Rattus norvegicus Osbpl9 (Oxysterol-binding protein)

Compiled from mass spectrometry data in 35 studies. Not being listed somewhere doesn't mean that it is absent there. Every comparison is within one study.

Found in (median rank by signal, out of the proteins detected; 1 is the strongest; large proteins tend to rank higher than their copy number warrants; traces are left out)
spermatids; rank 1200 of 4200 (1 study)
spermatocytes; rank 1500 of 4300 (1 study)
R28 cells; rank 1600 of 4200 (1 study)
INS-1E cells; rank 2600 of 10000 (1 study)
Sertoli cells; rank 1800 of 4400 (1 study)
cultured neuronal cells; rank 2600 of 6300 (1 study)
medial prefrontal cortex; rank 2300 of 4500 (1 study)
astrocytes; rank 2000 of 3700 (1 study)
NR8383 cells; rank 2600 of 6000 (1 study)
kidney; rank 3300 of 7600 (2 studies, 2800 to 3700)
heart primordium; rank 3400 of 7200 (1 study)
PC12 cells; rank 2500 of 3900 (1 study)
heart; rank 3000 of 5500 (4 studies, 2200 to 4100)
frontal cortex; rank 3400 of 6700 (1 study)
liver; rank 2700 of 4100 (5 studies, 1700 to 3100)
prostate; rank 2700 of 3900 (1 study)
nucleus accumbens; rank 3400 of 5900 (2 studies, 2600 to 4300)
cerebellum molecular layer; rank 3200 of 5100 (1 study)
left ventricle; rank 3300 of 5400 (1 study)
primitive heart tube; rank 3800 of 7100 (1 study)
testis; rank 3500 of 5600 (1 study)
glomerulus; rank 3700 of 6200 (1 study)
cerebellar white matter; rank 3300 of 4900 (1 study)
submandibular gland; rank 3300 of 4700 (1 study)
left atrium; rank 3700 of 5600 (1 study)
right ventricle; rank 3700 of 5300 (1 study)
hippocampus; rank 4500 of 8000 (3 studies, 3400 to 4600)
right atrium; rank 3900 of 5700 (1 study)
bone marrow mesenchymal stromal cells; rank 4600 of 7300 (1 study)
spinal cord; rank 4600 of 6900 (2 studies, 4500 to 4800)
neurointermediate lobe of pituitary; rank 5400 of 7800 (1 study)

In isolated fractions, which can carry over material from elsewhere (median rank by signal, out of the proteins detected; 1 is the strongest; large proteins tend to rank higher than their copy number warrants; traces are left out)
INS-1E cells, membranes; rank 2500 of 9300 (1 study)

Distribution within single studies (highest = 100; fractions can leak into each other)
fractions of INS-1E cells: cytoplasm 100, membranes 95, whole 94, nucleus 33

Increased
7-day myotubes vs undifferentiated myoblasts — membrane-enriched fraction of rat L6 myoblast cell line differentiated into myotubes — 1.4× (n=3)

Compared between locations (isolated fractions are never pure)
nucleus vs total lysate — Rattus norvegicus INS-1E cells — 3× lower (n=3)

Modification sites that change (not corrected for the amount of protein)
S161 phosphorylation (A0A0G2K9H3): DNP vs untreated — differentiated rat L6 myotubes — 9.9× higher (n=4)
S161 phosphorylation (A0A0G2K9H3): aripiprazole vs untreated — differentiated rat L6 myotubes — quantified only in aripiprazole (n=4)
S164 phosphorylation (A0A0G2K9H3): DNP vs untreated — differentiated rat L6 myotubes — 12× higher (n=4)
S164 phosphorylation (A0A0G2K9H3): aripiprazole vs untreated — differentiated rat L6 myotubes — quantified only in aripiprazole (n=4)
S164 phosphorylation (A0A0G2K9H3): hyperosmotic stress vs untreated — differentiated rat L6 myotubes — 3.1× higher (n=3)